# Exodeoxyribonuclease 7 large subunit (xseA), Helicobacter pylori [Q9ZMH7]

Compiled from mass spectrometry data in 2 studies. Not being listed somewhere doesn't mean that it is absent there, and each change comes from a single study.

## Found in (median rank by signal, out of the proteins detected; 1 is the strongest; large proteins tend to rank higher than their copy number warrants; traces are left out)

- cultured cells; no. 1200 of 2800 (1 study)

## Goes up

- shaving supernatant of live Helicobacter pylori strain J99 cells; trypsin shaving vs no trypsin, 10 min, unfixed cells: 2.7× (n=4)
- shaving supernatant of live Helicobacter pylori strain J99 cells; trypsin shaving vs no trypsin, 30 min, PFA-fixed cells: quantified only in fixed trypsin 30 (n=4)